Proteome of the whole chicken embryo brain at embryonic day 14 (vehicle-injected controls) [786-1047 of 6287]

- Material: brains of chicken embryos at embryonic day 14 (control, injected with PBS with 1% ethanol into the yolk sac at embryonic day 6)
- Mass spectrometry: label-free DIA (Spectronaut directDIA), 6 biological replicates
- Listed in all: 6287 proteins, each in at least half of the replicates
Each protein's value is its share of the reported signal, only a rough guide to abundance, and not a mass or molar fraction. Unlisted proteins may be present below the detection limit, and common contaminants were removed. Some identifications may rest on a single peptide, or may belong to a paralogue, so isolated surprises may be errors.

- NUDC (Nuclear migration protein nudC) [Q5ZIN1]	0.022%
- PDIA4 (Protein disulfide-isomerase) [A0A8V0XZQ2]	0.022%
- EIF4G1 (Eukaryotic translation initiation factor 4 gamma 1) [A0A8V0YV00]	0.022%
- APP (Amyloid-beta A4 protein) [A0A8V0Y2F5]	0.022%
- EIF3G (Eukaryotic translation initiation factor 3 subunit G) [A0A3Q2UCF3]	0.022%
- PAPSS1 (3'-phosphoadenosine 5'-phosphosulfate synthase 1) [A0A8V0XTM2]	0.022%
- NDUFA13 (NADH dehydrogenase [ubiquinone] 1 alpha subcomplex subunit 13) [A0A1D5P179]	0.022%
- UQCRFS1 (Cytochrome b-c1 complex subunit Rieske, mitochondrial) [A0A8V0ZUQ2]	0.022%
- SF3B3 (Splicing factor 3b subunit 3) [A0A1D6UPS9]	0.022%
- NDUFB10 (NADH dehydrogenase [ubiquinone] 1 beta subcomplex subunit 10) [A0A8V0Z950]	0.022%
- COPZ1 (Coatomer subunit zeta) [A0A8V0ZML0]	0.022%
- PPID (Peptidylprolyl isomerase D) [E1BXG9]	0.022%
- NDUFS5 (NADH dehydrogenase [ubiquinone] iron-sulfur protein 5) [E1C5D2]	0.022%
- PSMB4 (Proteasome subunit beta) [A0A8V1ABH8]	0.022%
- SAFB (SAFB1 factor) [A0A8V1AA69]	0.022%
- TLE3 (TLE family member 3, transcriptional corepressor) [A0A8V0ZBE2]	0.022%
- CPLX2 (Complexin 2) [R4GKR7]	0.022%
- NAPG (NSF attachment protein gamma) [E1BWS2]	0.022%
- MYO5A (Unconventional myosin-Va) [Q02440]	0.022%
- RPS17 (Small ribosomal subunit protein eS17) [P08636]	0.022%
- EIF3I (Eukaryotic translation initiation factor 3 subunit I) [E1C6T8]	0.022%
- IMPDH2 (Inosine-5'-monophosphate dehydrogenase) [A0A1D5PSI2]	0.022%
- ETF1 (Eukaryotic peptide chain release factor subunit 1) [A0A1L1RX26]	0.022%
- AQP4 (Aquaporin 4) [A0A8V0XMA5]	0.022%
- DLST (Dihydrolipoyllysine-residue succinyltransferase component of 2-oxoglutarate dehydrogenase complex, mitochondrial) [A0A1D5PQV3]	0.022%
- PFKL (ATP-dependent 6-phosphofructokinase) [F1NKB6]	0.021%
- PSMD11 (Proteasome 26S subunit, non-ATPase 11) [A0A8V0ZY42]	0.021%
- PDCD6IP (Programmed cell death 6 interacting protein) [Q5ZJ70]	0.021%
- CAP2 (Adenylyl cyclase-associated protein) [A0A8V0YFL6]	0.021%
- FKBP15 (peptidylprolyl isomerase) [A0A8V1AII9]	0.021%
- GAL1 (Gallinacin-1) [P46156]	0.021%
- OAT (Ornithine aminotransferase) [Q5ZJ29]	0.021%
- GPD1L (Glycerol-3-phosphate dehydrogenase) [F1P0W8]	0.021%
- ANK2 (Ankyrin 2) [A0A8V0XFH2]	0.021%
- LANCL1 (LanC like 1) [A0A8V0Y5A9]	0.021%
- LOC121108872 (Uncharacterized protein) [A0A8V0X822]	0.021%
- PSPC1 (Paraspeckle component 1) [Q5ZK88]	0.021%
- CDV3 (CDV3 homolog) [A0A8V0Z1F4]	0.021%
- ACADL (Long-chain specific acyl-CoA dehydrogenase, mitochondrial) [A0A8V0Y4M6]	0.021%
- U2AF1 (U2 small nuclear RNA auxiliary factor 1) [A0A8V0YBF7]	0.021%
- LOC107049459 (PITH domain-containing protein) [A0A8V0YD00]	0.021%
- CSNK1E (Casein kinase I isoform epsilon) [Q5ZLL1]	0.021%
- PRKAR2B (Protein kinase cAMP-dependent type II regulatory subunit beta) [A0A8V0XVM7]	0.021%
- ATP6V1C1 (V-type proton ATPase subunit C) [A0A8V0Y6Z6]	0.021%
- SRM (Spermidine synthase) [A0A1D5NY06]	0.021%
- SAE1 (SUMO1 activating enzyme subunit 1) [A0A8V0Y7K7]	0.021%
- TMEM65 (Transmembrane protein 65) [A0A8V0Y1N5]	0.021%
- MAGOH (Protein mago nashi homolog) [P50594]	0.021%
- RNH1 (Ribonuclease inhibitor) [A0A8V1A8L5]	0.021%
- SUCLA2 (Succinate--CoA ligase) [Q5F3B9]	0.021%
- DBNL (Drebrin like) [A0A8V0Z2V6]	0.021%
- TUBB1 (Tubulin beta-6 chain) [P09207]	0.021%
- DDX6 (Probable ATP-dependent RNA helicase DDX6) [Q5ZKB9]	0.021%
- PAIP1 (Poly(A) binding protein interacting protein 1) [A0A8V0YP63]	0.021%
- TPPP3 (Tubulin polymerization promoting protein family member 3) [A0A8V1A1D2]	0.021%
- RBX1 (Ring-box 1) [A0A8V0YGG8]	0.021%
- TBCD (Tubulin-specific chaperone D) [Q5ZI87]	0.021%
- UBE2I (SUMO-conjugating enzyme UBC9) [P63283]	0.021%
- UCHL5 (Ubiquitin carboxyl-terminal hydrolase) [A0A8V0YGG7]	0.021%
- AP3M1 (AP-3 complex subunit mu-1) [A0A8V0ZI11]	0.021%
- CYP51A1 (Cytochrome P450 family 51 subfamily A member 1) [A0A8V0XK18]	0.021%
- SRI (Sorcin) [A0A8V0XPG3]	0.021%
- RPL36A (Ribosomal protein L36a like) [A0A8V0YUB1]	0.021%
- ADD2 (Adducin 2) [A0A8V0ZA30]	0.021%
- VTA1 (Vesicle trafficking 1) [A0A1L1RRM0]	0.021%
- CELF2 (CUGBP Elav-like family member 2) [A0A3Q2TY35]	0.021%
- AP1M1 (AP-1 complex subunit mu-1) [Q5ZMG7]	0.021%
- NCKAP1 (NCK associated protein 1) [A0A3Q2UHS2]	0.021%
- PLPPR3 (Phospholipid phosphatase related 3) [A0A1D5PYJ6]	0.021%
- EIF3E (Eukaryotic translation initiation factor 3 subunit E) [A0A1L1RPY6]	0.021%
- A0A8V0Z3F8 (Jupiter microtubule associated homolog 2)	0.021%
- SNX12 (Sorting nexin 12) [A0A1D5PK63]	0.021%
- EIF5 (Eukaryotic translation initiation factor 5) [Q5ZIE0]	0.021%
- A0A8V0X7S3 (Eukaryotic translation initiation factor 3 subunit C N-terminal domain-containing protein)	0.021%
- THRAP3 (Thyroid hormone receptor associated protein 3) [F1NY54]	0.02%
- ARL8B (ADP-ribosylation factor-like protein 8B) [A0A8V0ZEI8]	0.02%
- FAM49B (CYFIP related Rac1 interactor B) [A0A3Q2TTC4]	0.02%
- AP1G1 (AP-1 complex subunit gamma) [A0A8V0Y079]	0.02%
- SLC25A1 (Solute carrier family 25 member 1) [A0A8V0ZCP8]	0.02%
- SLC22A23 (Solute carrier family 22 member 23) [F1P4D6]	0.02%
- SNCG (Gamma-synuclein) [A0A8V0Y9G8]	0.02%
- DHX15 (RNA helicase) [F1NHI3]	0.02%
- CDH13 (Cadherin-13) [P33150]	0.02%
- ATP2B1 (Calcium-transporting ATPase) [A0A8V0YJL2]	0.02%
- TUBA4AL (Tubulin alpha chain) [A0A8V0ZQ95]	0.02%
- SSR1 (Translocon-associated protein subunit alpha) [A0A8V0Y4P5]	0.02%
- CRK (Adapter molecule crk) [Q04929]	0.02%
- PAK2 (non-specific serine/threonine protein kinase) [E1BS97]	0.02%
- AUH (AU RNA binding methylglutaconyl-CoA hydratase) [E1BTQ9]	0.02%
- MIEN1 (Migration and invasion enhancer 1) [A0A8V1A5K1]	0.02%
- CAMK2A (calcium/calmodulin-dependent protein kinase) [F1NGS8]	0.02%
- ABCF3 (ATP binding cassette subfamily F member 3) [A0A8V0YXV2]	0.02%
- EIF3K (Eukaryotic translation initiation factor 3 subunit K) [A0A8V0Y9X1]	0.02%
- AP3S1 (Adaptor related protein complex 3 sigma 1 subunit) [A0A8V0XVU4]	0.02%
- PSMB5 (Proteasome subunit beta type-5) [P34065]	0.02%
- PRMT5 (Protein arginine N-methyltransferase 5) [A0A8V0XBF9]	0.02%
- GLG1 (Golgi apparatus protein 1) [Q02391]	0.02%
- CAMK2D (calcium/calmodulin-dependent protein kinase) [A0A8V0XB58]	0.02%
- GLOD4 (Glyoxalase domain containing 4) [A0A8V1AKQ0]	0.02%
- PGM1 (Phosphoglucomutase 1) [F1NN63]	0.02%
- SNX2 (Sorting nexin-2) [A0A8V0X1K2]	0.02%
- DDT (D-dopachrome decarboxylase) [Q5ZMG0]	0.02%
- CTTN (Cortactin) [A0A8V1A211]	0.02%
- USO1 (USO1 vesicle transport factor) [A0A8V0XD01]	0.02%
- EML4 (EMAP like 4) [A0A1D5NU87]	0.02%
- NDUFV2 (NADH dehydrogenase [ubiquinone] flavoprotein 2, mitochondrial) [A0A1D5PI06]	0.02%
- PUF60 (Poly(U) binding splicing factor 60) [A0A8V0XXW6]	0.02%
- AK2 (Adenylate kinase 2, mitochondrial) [A0A8V0Z310]	0.02%
- SLC12A5 (Solute carrier family 12 member 5) [A0A1D5PPW3]	0.02%
- NDUFV1 (NADH dehydrogenase [ubiquinone] flavoprotein 1, mitochondrial) [Q5ZHS2]	0.02%
- TRA2A (Transformer 2 alpha homolog) [A0A8V0X8R6]	0.02%
- GLO1 (Lactoylglutathione lyase) [A0A1L1RZK1]	0.02%
- IGSF3 (Immunoglobulin superfamily member 3) [A0A8V0XZV7]	0.02%
- PRPF19 (Pre-mRNA-processing factor 19) [A0A1D5PZS0]	0.02%
- PPFIA2 (PTPRF interacting protein alpha 2) [A0A8V0YHY2]	0.02%
- NNT (proton-translocating NAD(P)(+) transhydrogenase) [A0A8V0YP51]	0.02%
- RAD23B (UV excision repair protein RAD23) [A0A8V0YNP9]	0.02%
- RCC1 (Regulator of chromosome condensation 1) [A0A8V0Z0C9]	0.02%
- UBE2O (Ubiquitin conjugating enzyme E2 O) [A0A8V1ACU3]	0.019%
- ECHS1 (Enoyl-CoA hydratase, short chain 1) [A0A8V0ZNU3]	0.019%
- MAPK8IP3 (Mitogen-activated protein kinase 8 interacting protein 3) [A0A8V0YW32]	0.019%
- EIF3J (Eukaryotic translation initiation factor 3 subunit J) [Q5ZKA4]	0.019%
- AHSA1 (Activator of HSP90 ATPase activity 1) [E1C123]	0.019%
- LTA4H (Leukotriene A4 hydrolase) [A0A8V0Y6Q3]	0.019%
- SF3A1 (Splicing factor 3a subunit 1) [F1NU16]	0.019%
- RPL7A (Large ribosomal subunit protein eL8) [P32429]	0.019%
- PSMD4 (Proteasome 26S subunit, non-ATPase 4) [A0A8V1AF05]	0.019%
- FKBP3 (peptidylprolyl isomerase) [A0A8V0ZCL6]	0.019%
- RAB4A (Ras-related protein Rab-4) [A0A1D5NWR3]	0.019%
- LOC418170 (NADP-dependent oxidoreductase domain-containing protein) [E1BVD1]	0.019%
- MAP2K1 (Mitogen-activated protein kinase kinase 1) [A0A8V0Z459]	0.019%
- ACAN (Aggrecan core protein) [P07898]	0.019%
- EDF1 (Endothelial differentiation-related factor 1 homolog) [Q5ZMC0]	0.019%
- CATHL1 (Cathelicidin-1) [Q6QLQ5]	0.019%
- TOMM70 (Translocase of outer mitochondrial membrane 70) [F1NNH9]	0.019%
- CHL1 (Cell adhesion molecule L1 like) [A0A8V0Z7F1]	0.019%
- RAB10 (RAB10, member RAS onco family) [A0A8V0YB43]	0.019%
- SEC61B (Sec61 translocon beta subunit) [A0A8V0XP40]	0.019%
- USP7 (Ubiquitin carboxyl-terminal hydrolase 7) [A0A8V0Z5X3]	0.019%
- SNRPF (Sm protein F) [A0A1L1RSB5]	0.019%
- SCP2 (Sterol carrier protein 2) [A0A8V0ZW80]	0.019%
- MTPN (Myotrophin) [A0A8V0Y9V6]	0.019%
- NDUFA5 (NADH dehydrogenase [ubiquinone] 1 alpha subcomplex subunit 5) [A0A8V0XCD2]	0.019%
- SLC8A1 (Sodium/calcium exchanger 1) [A0A8V0YS79]	0.019%
- IMPA1 (Inositol-1-monophosphatase) [A0A1D5PHE2]	0.019%
- COX7A2L (Cytochrome c oxidase subunit 7A2 like) [A0A8V0Z6B5]	0.019%
- PDAP1 (PDGFA associated protein 1) [A0A8V0ZCC6]	0.019%
- UBE2D3 (Ubiquitin conjugating enzyme E2 D3) [A0A8V0YY10]	0.019%
- IARS (isoleucine--tRNA ligase) [A0A8V1A7Z3]	0.019%
- UBA2 (SUMO-activating enzyme subunit 2) [A0A8V0XXT3]	0.019%
- COPB1 (Coatomer subunit beta) [Q5ZIA5]	0.019%
- RBMXL3 (Heterogeneous nuclear ribonucleoprotein A0) [A0A8V0YSZ6]	0.019%
- ATIC (Bifunctional purine biosynthesis protein ATIC) [P31335]	0.019%
- G3BP2 (G3BP stress granule assembly factor 2) [E1C769]	0.019%
- PANX1 (Pannexin) [A0A1D5P0I0]	0.019%
- QARS (glutamine--tRNA ligase) [A0A8V0ZF10]	0.019%
- ACSL6 (Long-chain-fatty-acid--CoA ligase) [A0A8V0YWL4]	0.019%
- MPZL1 (Myelin protein zero like 1) [A0A8V0XRT4]	0.019%
- PITPNB (Phosphatidylinositol transfer protein beta) [A0A8V0ZNT8]	0.019%
- BZW1 (eIF5-mimic protein 2) [Q5ZLT7]	0.019%
- COPG1 (Coatomer subunit gamma) [F1NB52]	0.019%
- GATD3A (Glutamine amidotransferase like class 1 domain containing 3A) [A0A8V0YK93]	0.019%
- GMFB (Glia maturation factor) [Q5ZJ22]	0.019%
- NME3 (Nucleoside diphosphate kinase) [A0A8V0Z6S4]	0.019%
- NPEPL1 (Aminopeptidase like 1) [F1NSZ4]	0.019%
- ARL3 (ADP ribosylation factor like GTPase 3) [A0A8V0Z193]	0.018%
- ACACA (acetyl-CoA carboxylase) [A0A8V1ACH3]	0.018%
- BROX (BRO1 domain-containing protein BROX) [E1BY06]	0.018%
- THOP1 (Thimet oligopeptidase 1) [A0A1L1RUL3]	0.018%
- PSMD12 (Proteasome 26S subunit, non-ATPase 12) [F1NPQ0]	0.018%
- VAT1L (Vesicle amine transport 1 like) [A0A8V0XPJ0]	0.018%
- SLC25A13 (Solute carrier family 25 member 13) [A0A8V0XA55]	0.018%
- TXNDC5 (protein disulfide-isomerase) [A0A8V0Y726]	0.018%
- UPF1 (UPF1 RNA helicase and ATPase) [A0A8V1AHU8]	0.018%
- CADM3 (Cell adhesion molecule 3) [A0A8V1A9X6]	0.018%
- BUB3 (BUB3, mitotic checkpoint protein) [A0A1L1RRQ2]	0.018%
- EIF2S2 (Eukaryotic translation initiation factor 2 subunit beta) [A0A8V1A3Y5]	0.018%
- LOC107050964 (Ferredoxin 2) [A0A8V0XGF4]	0.018%
- FARSB (Phenylalanine--tRNA ligase beta subunit) [Q5ZJ61]	0.018%
- EFTUD2 (116 kDa U5 small nuclear ribonucleoprotein component) [Q5F3X4]	0.018%
- MPP6 (Protein associated with LIN7 2, MAGUK p55 family member) [A0A8V0X5I3]	0.018%
- HMGB1 (High mobility group protein B1) [Q9YH06]	0.018%
- PRKCB (Protein kinase C) [A0A1D5PCZ1]	0.018%
- NONO (Non-POU domain containing, octamer-binding) [A0A8V0YZ19]	0.018%
- SUCLG1 (Succinate--CoA ligase) [A0A8V0YYF8]	0.018%
- RPS29 (Small ribosomal subunit protein uS14) [A0A8V0Z8V3]	0.018%
- PSMA2 (Proteasome subunit alpha 2) [A0A8V0Y2L2]	0.018%
- USP14 (Ubiquitin carboxyl-terminal hydrolase) [A0A8V0XIX2]	0.018%
- HSPA2 (Heat shock 70kDa protein 2) [A0A8V0Z8E9]	0.018%
- USP9Y (ubiquitinyl hydrolase 1) [A0A8V0X665]	0.018%
- DDB1 (DNA damage-binding protein 1) [Q805F9]	0.018%
- NDUFB8 (NADH dehydrogenase [ubiquinone] 1 beta subcomplex subunit 8, mitochondrial) [Q5ZJW2]	0.018%
- TJP1 (Tight junction protein 1) [A0A8V1A0B4]	0.018%
- CIAPIN1 (Anamorsin) [A0A8V0ZPK8]	0.018%
- PRDX4 (Peroxiredoxin 4) [A0A1D5PLH7]	0.018%
- TLN2 (Talin 2) [A0A8V0ZT95]	0.018%
- STRBP (Spermatid perinuclear RNA-binding protein) [Q5ZIL4]	0.018%
- LOC107049046 (Large ribosomal subunit protein uL22) [A0A1D5PR40]	0.018%
- CPNE8 (Copine 8) [F1NGI7]	0.018%
- TPP2 (Tripeptidyl-peptidase 2) [F1P257]	0.018%
- PIN1 (Peptidyl-prolyl cis-trans isomerase) [A0A8V0XE39]	0.018%
- CARS (cysteine--tRNA ligase) [A0A8V0ZQK7]	0.018%
- GSTO2 (Glutathione S-transferase omega) [A0A8V0ZJE0]	0.018%
- A0A8V1A7Z6 (Hypoxia up-regulated 1)	0.018%
- PRKAR2A (Protein kinase cAMP-dependent type II regulatory subunit alpha) [A0A8V0Z8R3]	0.018%
- DCLK2 (Doublecortin like kinase 2) [A0A1D5PMG2]	0.018%
- ENAH (ENAH actin regulator) [A0A3S5ZPV2]	0.018%
- RPL24 (Ribosomal protein L24) [A0A8V0XRE7]	0.018%
- NANS (N-acetylneuraminate synthase) [Q5ZMH8]	0.018%
- SYNCRIP (Synaptotagmin binding cytoplasmic RNA interacting protein) [A0A3Q2UAF8]	0.018%
- UGP2 (UTP--glucose-1-phosphate uridylyltransferase) [A0A1D5P0A1]	0.018%
- SARNP (SAP domain containing ribonucleoprotein) [Q5ZLP5]	0.018%
- MANF (Mesencephalic astrocyte derived neurotrophic factor) [E1C9J2]	0.018%
- FAM171A1 (Family with sequence similarity 171 member A1) [A0A3Q3AN52]	0.018%
- TOM1L2 (Target of myb1 like 2 membrane trafficking protein) [A0A3Q2TXR5]	0.018%
- CSTB (Cystatin B) [F1NHH1]	0.018%
- ALYREF (Aly/REF export factor) [E1C2L5]	0.017%
- YARS (Tyrosine--tRNA ligase) [F1NJU7]	0.017%
- LOC107057310 (NDRG family member 3) [A0A1D5PBY7]	0.017%
- ACO1 (Cytoplasmic aconitate hydratase) [Q90875]	0.017%
- SNRPGP15 (Small nuclear ribonucleoprotein G) [E1C8V9]	0.017%
- GPD1L2 (Glycerol-3-phosphate dehydrogenase) [A0A3Q2TX12]	0.017%
- RPL32 (Ribosomal protein L32) [E1BVB1]	0.017%
- MARK3 (non-specific serine/threonine protein kinase) [A0A8V0YV42]	0.017%
- CDC5L (Cell division cycle 5 like) [A0A8V0XY25]	0.017%
- TMEM230 (Transmembrane protein 230) [Q5ZLH4]	0.017%
- EFHD2 (EF-hand domain family member D2) [A0A8V0ZGC5]	0.017%
- PDXK (Pyridoxal kinase) [A0A8V0YBU4]	0.017%
- RAP2A (small monomeric GTPase) [E1BQI2]	0.017%
- ACTR10 (Actin related protein 10) [F1NG10]	0.017%
- RPL35 (Large ribosomal subunit protein uL29) [Q98TF7]	0.017%
- KTN1 (Kinectin) [Q90631]	0.017%
- VTG1 (Vitellogenin-1) [P87498]	0.017%
- AK5 (Adenylate kinase 5) [A0A8V0ZN35]	0.017%
- EIF4G2 (Eukaryotic translation initiation factor 4 gamma 2) [F1NQU7]	0.017%
- TTC9 (Tetratricopeptide repeat domain 9) [A0A8V0ZI03]	0.017%
- PTPN13 (Protein tyrosine phosphatase non-receptor type 13) [A0A8V0XAP8]	0.017%
- SRGAP2 (SLIT-ROBO Rho GTPase-activating protein 2) [A0A8V1ACI3]	0.017%
- RTCA (RNA 3'-terminal-phosphate cyclase (ATP)) [A0A8V0ZXZ1]	0.017%
- GC (Vitamin D-binding protein) [A0A8V0XCT6]	0.017%
- VPS53 (Vacuolar protein sorting-associated protein 53 homolog) [Q5ZLD7]	0.017%
- ARHGAP1 (Rho GTPase activating protein 1) [A0A8V0ZTR7]	0.017%
- GMPS (GMP synthase (glutamine-hydrolyzing)) [F1NAQ8]	0.017%
- IPO7 (Importin 7) [A0A8V0ZB75]	0.017%
- PROSC (Pyridoxal phosphate homeostasis protein) [A0A8V0YU30]	0.017%
- SLC1A2 (Amino acid transporter) [A0A8V0ZWA7]	0.017%
- TFRC (Transferrin receptor protein 1) [A0A8V0YJE5]	0.017%
- RPS24 (40S ribosomal protein S24) [A0A8V0Z8K7]	0.017%
- DECR1 (2,4-dienoyl-CoA reductase 1) [A0A8V0YG03]	0.017%
- PCNA (Proliferating cell nuclear antigen) [Q9DEA3]	0.017%
- CDC42EP4 (CDC42 effector protein 4) [A0A8V1AIK8]	0.017%
- TLN1 (Talin 1) [A0A8V0Y699]	0.017%
- UBE2D1 (Ubiquitin conjugating enzyme E2 D1) [A0A8V0Y059]	0.017%
- A0A8V0XHB9 (Ig-like domain-containing protein)	0.017%
- TRIM2 (RING-type E3 ubiquitin transferase) [F1NEW3]	0.017%
- PLS3 (Plastin 3) [A0A1D5PE96]	0.017%
- TXNRD3 (thioredoxin-disulfide reductase) [A0A8V0ZNY0]	0.017%
- USMG5 (ATP synthase membrane subunit K, mitochondrial) [A0A8V0ZHN8]	0.017%
- CDK2 (Cyclin dependent kinase 2) [A0A8V0ZZP2]	0.017%
- PGRMC1 (Membrane-associated progesterone receptor component 1) [Q5ZKN2]	0.017%
- PACSL (Phosphofurin acidic cluster sorting protein 1) [A0A8V0Z6X8]	0.017%
- API5 (Apoptosis inhibitor 5) [Q5ZMW3]	0.017%